== Neurospora crassa tif-1 (ATP-dependent RNA helicase eIF4A) [Q7RV88] ==

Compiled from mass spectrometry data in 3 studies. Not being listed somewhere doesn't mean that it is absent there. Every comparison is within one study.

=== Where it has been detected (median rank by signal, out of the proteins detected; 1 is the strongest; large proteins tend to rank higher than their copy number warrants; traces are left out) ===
  conidia  no. 31 of 3600 (1 study)
  cultured cells  no. 46 of 3200 (2 studies, 39 to 52)
  mycelium  no. 97 of 3600 (1 study)